Title: Choroid/RPE sphingolipids in aged mice switched from a serine/glycine-depleted diet to a serine-supplemented diet

Aged male C57BL/6J mice were fed a serine/glycine-depleted diet for 12 months. Some were then given a serine-supplemented diet for 4 months and compared with mice that stayed on the depleted diet. Sphingolipids in the choroid and retinal pigment epithelium were measured by targeted LC-MS/MS. 1-Deoxysphingolipids arise when serine palmitoyltransferase uses alanine in place of serine.

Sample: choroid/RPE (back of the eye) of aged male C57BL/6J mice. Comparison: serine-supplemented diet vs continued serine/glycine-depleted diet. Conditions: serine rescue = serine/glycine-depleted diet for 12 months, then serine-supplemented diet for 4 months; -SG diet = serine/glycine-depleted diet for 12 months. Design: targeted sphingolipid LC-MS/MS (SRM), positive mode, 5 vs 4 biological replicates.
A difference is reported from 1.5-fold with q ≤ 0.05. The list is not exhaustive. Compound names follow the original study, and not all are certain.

Of 40 compounds tested, none was higher and 5 lower in “serine rescue” than in “-SG diet”.

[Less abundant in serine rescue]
- Cer 18:0;O/18:0; 9x
- Cer 18:0;O/20:0; 6.1x
- Cer 18:0;O/22:0; 5.7x
- 1-Deoxysphinganine; 5.3x
- Cer 18:0;O/24:1; 4.4x

All lower rows are 1-deoxysphingolipids, namely 1-deoxysphinganine and its deoxydihydroceramides. The largest drop, about ninefold, is in the 18:0 species. The choroid is vascular, so some of the signal may come from blood.